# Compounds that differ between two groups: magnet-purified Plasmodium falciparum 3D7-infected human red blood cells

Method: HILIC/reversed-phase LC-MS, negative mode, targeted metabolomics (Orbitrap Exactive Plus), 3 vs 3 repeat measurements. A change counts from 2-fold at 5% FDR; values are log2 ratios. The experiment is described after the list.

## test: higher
• dAMP — +1.0, 3/3 agree

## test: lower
• Pro-Asp — -1.7, 3/3 agree
• Pro-Glu-Glu-Lys — -1.7, 3/3 agree
• Pipecolic acid — -1.7, 3/3 agree
• Pro-Glu — -1.6, 3/3 agree
• Acetyllysine — -1.5, 3/3 agree
• Pro-Val-Asn-Phe — -1.5, 3/3 agree
• Pro-Glu-Glu — -1.4, 3/3 agree
• Lysine — -1.2, 3/3 agree
• N-Acetylornithine — -1.2, 3/3 agree
• PRPP — -1.0, 3/3 agree

The comparison: tadalafil analogue compound 33 (10x IC50, 2.5 h) vs DMSO. Plasmodium falciparum 3D7-infected human red blood cells at the trophozoite stage were magnet-purified and treated for 2.5 hours with compound 33, the most potent of a series of stereochemically defined tadalafil analogues, at ten times its IC50, or with DMSO. Tadalafil itself is a human phosphodiesterase 5 inhibitor, and the parasite target of these analogues is unknown.

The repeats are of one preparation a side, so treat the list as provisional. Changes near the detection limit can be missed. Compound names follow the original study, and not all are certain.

Nearly all changes are decreases, led by short hemoglobin-derived peptides along with lysine, acetyllysine, pipecolic acid and N-acetylornithine, a pattern consistent with slowed hemoglobin catabolism. The decreases are moderate, at 2.0- to 3.3-fold. The replicates are technical, not independent cultures.